# Uncharacterized protein At2g46560 (At2g46560), Arabidopsis thaliana [AT2G46560]

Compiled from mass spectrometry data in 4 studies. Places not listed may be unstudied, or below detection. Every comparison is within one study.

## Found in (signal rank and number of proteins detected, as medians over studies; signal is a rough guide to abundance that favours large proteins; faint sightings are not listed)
* root: no. 3900 of 7100 (2 studies, 2900 to 4800)

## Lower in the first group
* Cvi-0 vs Col-0, imbibed seeds, monosomal fraction [seeds of Arabidopsis thaliana accession Cvi-0 vs seeds of Arabidopsis thaliana accession Col-0]: 2.2× (n=3)

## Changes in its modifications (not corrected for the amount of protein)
* K2513 ubiquitination (K-ε-GG) (AT2G46560): dexamethasone (10 µM, 6 h, VND7 induction) vs mock, in VND7-VP16-GR line [10-day-old Arabidopsis thaliana seedlings]: quantified only in VND7 mock (n=4)